**pilL2 (Histidine kinase), Cupriavidus metallidurans [Q1LQL7]**

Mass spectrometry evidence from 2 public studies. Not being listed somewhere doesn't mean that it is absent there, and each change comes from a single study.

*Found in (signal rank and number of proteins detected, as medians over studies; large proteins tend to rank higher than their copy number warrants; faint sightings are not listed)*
  cultured cells  rank 840 of 1900 (2 studies, 700 to 980)

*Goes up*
  Cupriavidus metallidurans CH34 cells in mineral water; copper (5 days) vs untreated: 35x (n=3)
  Cupriavidus metallidurans CH34 cells in mineral water; copper ions (2 days) vs untreated: 44x (n=3)
  Cupriavidus metallidurans CH34 cells in mineral water; copper ions (3 days) vs untreated: quantified only in Cu 3 d (n=3)
  Cupriavidus metallidurans CH34 cells in mineral water; copper ions (4 days) vs untreated: quantified only in Cu 4 d (n=3)